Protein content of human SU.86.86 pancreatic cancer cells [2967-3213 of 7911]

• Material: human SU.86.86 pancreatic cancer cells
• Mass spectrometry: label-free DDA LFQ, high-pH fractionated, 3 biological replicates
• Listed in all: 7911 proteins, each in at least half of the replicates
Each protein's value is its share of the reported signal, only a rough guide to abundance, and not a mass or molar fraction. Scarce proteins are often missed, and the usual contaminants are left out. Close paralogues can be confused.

gene name	protein id	protein	amount (ppm)
GTPBP6	O43824	Putative GTP-binding protein 6	36
ATPAF1	Q5TC12	ATP synthase mitochondrial F1 complex assembly factor 1	36
ANAPC7	Q9UJX3	Anaphase-promoting complex subunit 7	36
NDUFB9	Q9Y6M9	NADH dehydrogenase [ubiquinone] 1 beta subcomplex subunit 9	36
ATP6V1D	Q9Y5K8	V-type proton ATPase subunit D	36
MRPL48	Q96GC5	Large ribosomal subunit protein mL48	36
CBLB	Q13191	E3 ubiquitin-protein ligase CBL-B	36
EPB41	P11171	Protein 4.1	36
UBE2D3	P61077	Ubiquitin-conjugating enzyme E2 D3	36
QSER1	Q2KHR3	Glutamine and serine-rich protein 1	36
PTDSS1	P48651	Phosphatidylserine synthase 1	36
GTPBP1	O00178	GTP-binding protein 1	35
CA8	P35219	Carbonic anhydrase-related protein	35
HSPA14	Q0VDF9	Heat shock 70 kDa protein 14	35
PNKP	Q96T60	Bifunctional polynucleotide phosphatase/kinase	35
GPATCH8	Q9UKJ3	G patch domain-containing protein 8	35
FAM210A	Q96ND0	Protein FAM210A	35
MGST3	O14880	Glutathione S-transferase 3, mitochondrial	35
AKT2	P31751	RAC-beta serine/threonine-protein kinase	35
TXLNG	Q9NUQ3	Gamma-taxilin	35
YIPF3	Q9GZM5	Protein YIPF3	35
MRPS25	P82663	Small ribosomal subunit protein mS25	35
DBR1	Q9UK59	Lariat debranching enzyme	35
TASOR	Q9UK61	Protein TASOR	35
IBA57	Q5T440	Iron-sulfur cluster assembly factor IBA57, mitochondrial	35
UBLCP1	Q8WVY7	Ubiquitin-like domain-containing CTD phosphatase 1	35
ACSS1	Q9NUB1	Acetyl-coenzyme A synthetase 2-like, mitochondrial	35
JPT2	Q9H910	Jupiter microtubule associated homolog 2	35
TMSB10	P63313	Thymosin beta-10	35
LRP8	Q14114	Low-density lipoprotein receptor-related protein 8	35
MAN1A2	O60476	Mannosyl-oligosaccharide 1,2-alpha-mannosidase IB	35
PPP1R21	Q6ZMI0	Protein phosphatase 1 regulatory subunit 21	35
POLE	Q07864	DNA polymerase epsilon catalytic subunit A	35
MMS19	Q96T76	MMS19 nucleotide excision repair protein homolog	35
DNAJC1	Q96KC8	DnaJ homolog subfamily C member 1	35
SAAL1	Q96ER3	Protein SAAL1	35
STAMBP	O95630	STAM-binding protein	35
CEBPB	P17676	CCAAT/enhancer-binding protein beta	35
PRKACA	P17612	cAMP-dependent protein kinase catalytic subunit alpha	35
HMGA2	P52926	High mobility group protein HMGI-C	35
PSMB10	P40306	Proteasome subunit beta type-10	35
TOM1	O60784	Target of Myb1 membrane trafficking protein	35
GDI1	P31150	Rab GDP dissociation inhibitor alpha	35
BCKDK	O14874	Branched-chain alpha-ketoacid dehydrogenase kinase	35
DHX33	Q9H6R0	ATP-dependent RNA helicase DHX33	35
CREB1	P16220	Cyclic AMP-responsive element-binding protein 1	35
PGP	A6NDG6	Glycerol-3-phosphate phosphatase	35
WASHC2C	Q9Y4E1	WASH complex subunit 2C	35
MED15	Q96RN5	Mediator of RNA polymerase II transcription subunit 15	35
CARHSP1	Q9Y2V2	Calcium-regulated heat-stable protein 1	35
TMEM201	Q5SNT2	Transmembrane protein 201	35
B4GALT1	P15291	Beta-1,4-galactosyltransferase 1	35
DPYSL5	Q9BPU6	Dihydropyrimidinase-related protein 5	35
BPNT1	O95861	3'(2'),5'-bisphosphate nucleotidase 1	35
TRIO	O75962	Triple functional domain protein	35
AKR1C2	P52895	Aldo-keto reductase family 1 member C2	35
CHD3	Q12873	Chromodomain-helicase-DNA-binding protein 3	35
FUCA2	Q9BTY2	Plasma alpha-L-fucosidase	35
SUGP1	Q8IWZ8	SURP and G-patch domain-containing protein 1	35
NELFA	Q9H3P2	Negative elongation factor A	35
RAB13	P51153	Ras-related protein Rab-13	34
TRNT1	Q96Q11	CCA tRNA nucleotidyltransferase 1, mitochondrial	34
APOO	Q9BUR5	MICOS complex subunit MIC26	34
THYN1	Q9P016	Thymocyte nuclear protein 1	34
FAM169A	Q9Y6X4	Soluble lamin-associated protein of 75 kDa	34
AKAP13	Q12802	A-kinase anchor protein 13	34
NDC80	O14777	Kinetochore protein NDC80 homolog	34
EIF2B2	P49770	Translation initiation factor eIF2B subunit beta	34
RBBP5	Q15291	Retinoblastoma-binding protein 5	34
EED	O75530	Polycomb protein EED	34
UBQLN4	Q9NRR5	Ubiquilin-4	34
KIFBP	Q96EK5	KIF-binding protein	34
BNIP1	Q12981	Vesicle transport protein SEC20	34
ABHD16A	O95870	Phosphatidylserine lipase ABHD16A	34
EXOC2	Q96KP1	Exocyst complex component 2	34
LY75	O60449	Lymphocyte antigen 75	34
CDK9	P50750	Cyclin-dependent kinase 9	34
ZPR1	O75312	Zinc finger protein ZPR1	34
GTF2H2C	Q6P1K8	General transcription factor IIH subunit 2-like protein	34
RPS19BP1	Q86WX3	Active regulator of SIRT1	34
AIP	O00170	AH receptor-interacting protein	34
GYG1	P46976	Glycogenin-1	34
PRCC	Q92733	Proline-rich protein PRCC	34
NDUFA7	O95182	NADH dehydrogenase [ubiquinone] 1 alpha subcomplex subunit 7	34
NIBAN1	Q9BZQ8	Protein Niban 1	34
NUP37	Q8NFH4	Nucleoporin Nup37	34
MRPL20	Q9BYC9	Large ribosomal subunit protein bL20m	34
ECHDC1	Q9NTX5	Ethylmalonyl-CoA decarboxylase	34
TP53BP2	Q13625	Apoptosis-stimulating of p53 protein 2	34
THOP1	P52888	Thimet oligopeptidase	34
VANGL1	Q8TAA9	Vang-like protein 1	34
COASY	Q13057	Bifunctional coenzyme A synthase	34
INCENP	Q9NQS7	Inner centromere protein	34
SCAMP3	O14828	Secretory carrier-associated membrane protein 3	34
WDR55	Q9H6Y2	WD repeat-containing protein 55	34
ATP5F1EP2/ATP5F1E	Q5VTU8	ATP synthase subunit epsilon-like protein, mitochondrial	34
MIDEAS	Q6PJG2	Mitotic deacetylase-associated SANT domain protein	34
USP24	Q9UPU5	Ubiquitin carboxyl-terminal hydrolase 24	34
MTG1	Q9BT17	Mitochondrial ribosome-associated GTPase 1	34
ASH2L	Q9UBL3	Set1/Ash2 histone methyltransferase complex subunit ASH2	34
GOLM2	Q6P4E1	Protein GOLM2	34
KIF20B	Q96Q89	Kinesin-like protein KIF20B	34
SCLY	Q96I15	Selenocysteine lyase	33
C2CD5	Q86YS7	C2 domain-containing protein 5	33
VBP1	P61758	Prefoldin subunit 3	33
AP1M1	Q9BXS5	AP-1 complex subunit mu-1	33
CHMP5	Q9NZZ3	Charged multivesicular body protein 5	33
CDK7	P50613	Cyclin-dependent kinase 7	33
SRFBP1	Q8NEF9	Serum response factor-binding protein 1	33
LRATD2	Q96KN1	Protein LRATD2	33
OGFOD1	Q8N543	Prolyl 3-hydroxylase OGFOD1	33
TMEM126A	Q9H061	Transmembrane protein 126A	33
BUD23	O43709	18S rRNA (guanine-N(7))-methyltransferase	33
PDXK	O00764	Pyridoxal kinase	33
NDUFA11	Q86Y39	NADH dehydrogenase [ubiquinone] 1 alpha subcomplex subunit 11	33
EIF2B5	Q13144	Translation initiation factor eIF2B subunit epsilon	33
TP53I3	Q53FA7	Quinone oxidoreductase PIG3	33
TSPO	P30536	Translocator protein	33
BCAT2	O15382	Branched-chain-amino-acid aminotransferase, mitochondrial	33
REEP3	Q6NUK4	Receptor expression-enhancing protein 3	33
SMARCD1	Q96GM5	SWI/SNF-related matrix-associated actin-dependent regulator of chromatin subfamily D member 1	33
COBL	O75128	Protein cordon-bleu	33
BLVRA	P53004	Biliverdin reductase A	33
CTNNA2	P26232	Catenin alpha-2	33
PLXNA4	Q9HCM2	Plexin-A4	33
SHMT1	P34896	Serine hydroxymethyltransferase, cytosolic	33
EEF1E1	O43324	Eukaryotic translation elongation factor 1 epsilon-1	33
LAMP2	P13473	Lysosome-associated membrane glycoprotein 2	33
ANKRD17	O75179	Ankyrin repeat domain-containing protein 17	33
MAN2B1	O00754	Lysosomal alpha-mannosidase	33
COG5	Q9UP83	Conserved oligomeric Golgi complex subunit 5	33
LMF2	Q9BU23	Lipase maturation factor 2	33
ZNF318	Q5VUA4	Zinc finger protein 318	33
APOL2	Q9BQE5	Apolipoprotein L2	33
WAC	Q9BTA9	WW domain-containing adapter protein with coiled-coil	33
GULP1	Q9UBP9	PTB domain-containing engulfment adapter protein 1	33
ARHGEF16	Q5VV41	Rho guanine nucleotide exchange factor 16	33
MRM3	Q9HC36	rRNA methyltransferase 3, mitochondrial	33
CCN1	O00622	CCN family member 1	33
EXOC3	O60645	Exocyst complex component 3	33
CNNM4	Q6P4Q7	Metal transporter CNNM4	33
PCIF1	Q9H4Z3	mRNA (2'-O-methyladenosine-N(6)-)-methyltransferase	33
ABCC4	O15439	ATP-binding cassette sub-family C member 4	33
DDX12P	Q92771	Putative ATP-dependent DNA helicase DDX12	33
TMEM131	Q92545	Transmembrane protein 131	33
SNTB1	Q13884	Beta-1-syntrophin	33
NOP16	Q9Y3C1	Nucleolar protein 16	33
NAXE	Q8NCW5	NAD(P)H-hydrate epimerase	33
PPIC	P45877	Peptidyl-prolyl cis-trans isomerase C	33
AGO2	Q9UKV8	Protein argonaute-2	33
SDC4	P31431	Syndecan-4	32
POLR3A	O14802	DNA-directed RNA polymerase III subunit RPC1	32
CMTR1	Q8N1G2	Cap-specific mRNA (nucleoside-2'-O-)-methyltransferase 1	32
EEPD1	Q7L9B9	Endonuclease/exonuclease/phosphatase family domain-containing protein 1	32
TRUB1	Q8WWH5	Pseudouridylate synthase TRUB1	32
MOB4	Q9Y3A3	MOB-like protein phocein	32
TERF2	Q15554	Telomeric repeat-binding factor 2	32
ABLIM1	O14639	Actin-binding LIM protein 1	32
EIF4A2	Q14240	Eukaryotic initiation factor 4A-II	32
MFAP2	P55001	Microfibrillar-associated protein 2	32
LYPLA1	O75608	Acyl-protein thioesterase 1	32
USP47	Q96K76	Ubiquitin carboxyl-terminal hydrolase 47	32
DHTKD1	Q96HY7	2-oxoadipate dehydrogenase complex component E1	32
KMT2B	Q9UMN6	Histone-lysine N-methyltransferase 2B	32
THNSL1	Q8IYQ7	Threonine synthase-like 1	32
PPP1R9B	Q96SB3	Neurabin-2	32
NDUFS8	O00217	NADH dehydrogenase [ubiquinone] iron-sulfur protein 8, mitochondrial	32
GCC1	Q96CN9	GRIP and coiled-coil domain-containing protein 1	32
PPP1CC	P36873	Serine/threonine-protein phosphatase PP1-gamma catalytic subunit	32
CIP2A	Q8TCG1	Protein CIP2A	32
ANAPC5	Q9UJX4	Anaphase-promoting complex subunit 5	32
PLAT	P00750	Tissue-type plasminogen activator	32
TP53	P04637	Cellular tumor antigen p53	32
RSU1	Q15404	Ras suppressor protein 1	32
CASP8	Q14790	Caspase-8	32
QRSL1	Q9H0R6	Glutamyl-tRNA(Gln) amidotransferase subunit A, mitochondrial	32
NEMF	O60524	Ribosome quality control complex subunit NEMF	32
SBNO1	A3KN83	Protein strawberry notch homolog 1	32
ATP5MG	O75964	ATP synthase F(0) complex subunit g, mitochondrial	32
RUNX1	Q01196	Runt-related transcription factor 1	32
WARS2	Q9UGM6	Tryptophan--tRNA ligase, mitochondrial	32
PRKCA	P17252	Protein kinase C alpha type	32
NUDT16L1	Q9BRJ7	Tudor-interacting repair regulator protein	32
LONP2	Q86WA8	Lon protease homolog 2, peroxisomal	32
BCKDHA	P12694	2-oxoisovalerate dehydrogenase subunit alpha, mitochondrial	32
MVD	P53602	Diphosphomevalonate decarboxylase	32
SPR	P35270	Sepiapterin reductase	32
TMEM11	P17152	Transmembrane protein 11, mitochondrial	32
HOOK1	Q9UJC3	Protein Hook homolog 1	32
KRI1	Q8N9T8	Protein KRI1 homolog	32
FARP1	Q9Y4F1	FERM, ARHGEF and pleckstrin domain-containing protein 1	32
TXNDC9	O14530	Thioredoxin domain-containing protein 9	32
ZFC3H1	O60293	Zinc finger C3H1 domain-containing protein	32
ZNF512B	Q96KM6	Zinc finger protein 512B	31
IST1	P53990	IST1 homolog	31
TUBGCP3	Q96CW5	Gamma-tubulin complex component 3	31
DCAF7	P61962	DDB1- and CUL4-associated factor 7	31
XPNPEP3	Q9NQH7	Xaa-Pro aminopeptidase 3	31
MTCL1	Q9Y4B5	Microtubule cross-linking factor 1	31
INTS9	Q9NV88	Integrator complex subunit 9	31
PALS1	Q8N3R9	Protein PALS1	31
VRK2	Q86Y07	Serine/threonine-protein kinase VRK2	31
METTL16	Q86W50	RNA N(6)-adenosine-methyltransferase METTL16	31
COX7A2L	O14548	Cytochrome c oxidase subunit 7A2-like, mitochondrial	31
TNIK	Q9UKE5	TRAF2 and NCK-interacting protein kinase	31
PCDH1	Q08174	Protocadherin-1	31
AP1G2	O75843	AP-1 complex subunit gamma-like 2	31
ATP5IF1	Q9UII2	ATPase inhibitor, mitochondrial	31
MEN1	O00255	Menin	31
DYNLL2	Q96FJ2	Dynein light chain 2, cytoplasmic	31
MRPL23	Q16540	Large ribosomal subunit protein uL23m	31
RANBP9	Q96S59	Ran-binding protein 9	31
NDUFS5	O43920	NADH dehydrogenase [ubiquinone] iron-sulfur protein 5	31
FHL1	Q13642	Four and a half LIM domains protein 1	31
TACC3	Q9Y6A5	Transforming acidic coiled-coil-containing protein 3	31
S100A16	Q96FQ6	Protein S100-A16	31
GEMIN4	P57678	Gem-associated protein 4	31
SARG	Q9BW04	Specifically androgen-regulated gene protein	31
RBM33	Q96EV2	RNA-binding protein 33	31
PPP3CB	P16298	Serine/threonine-protein phosphatase 2B catalytic subunit beta isoform	31
LLGL1	Q15334	Lethal(2) giant larvae protein homolog 1	31
HAX1	O00165	HCLS1-associated protein X-1	31
SIGIRR	Q6IA17	Single Ig IL-1-related receptor	31
EPB41L5	Q9HCM4	Band 4.1-like protein 5	31
PHRF1	Q9P1Y6	PHD and RING finger domain-containing protein 1	31
GLMP	Q8WWB7	Glycosylated lysosomal membrane protein	31
POLR2G	P62487	DNA-directed RNA polymerase II subunit RPB7	31
GLUL	P15104	Glutamine synthetase	31
LNPK	Q9C0E8	Endoplasmic reticulum junction formation protein lunapark	31
RING1	Q06587	E3 ubiquitin-protein ligase RING1	31
MLH1	P40692	DNA mismatch repair protein Mlh1	31
TRIM56	Q9BRZ2	E3 ubiquitin-protein ligase TRIM56	31
GUF1	Q8N442	Translation factor GUF1, mitochondrial	31
DPM1	O60762	Dolichol-phosphate mannosyltransferase subunit 1	31
CSNK1D	P48730	Casein kinase I isoform delta	31
TSPYL1	Q9H0U9	Testis-specific Y-encoded-like protein 1	31
GSDME	O60443	Gasdermin-E	31
UNG	P13051	Uracil-DNA glycosylase	31
YY1	P25490	Transcriptional repressor protein YY1	31
PTGR1	Q14914	Prostaglandin reductase 1	31
SLC25A15	Q9Y619	Mitochondrial ornithine transporter 1	31
POLE3	Q9NRF9	DNA polymerase epsilon subunit 3	31
RHPN2	Q8IUC4	Rhophilin-2	31
PTPN23	Q9H3S7	Tyrosine-protein phosphatase non-receptor type 23	31
VMP1	Q96GC9	Vacuole membrane protein 1	31
GNPAT	O15228	Dihydroxyacetone phosphate acyltransferase	31
CCDC51	Q96ER9	Mitochondrial potassium channel	31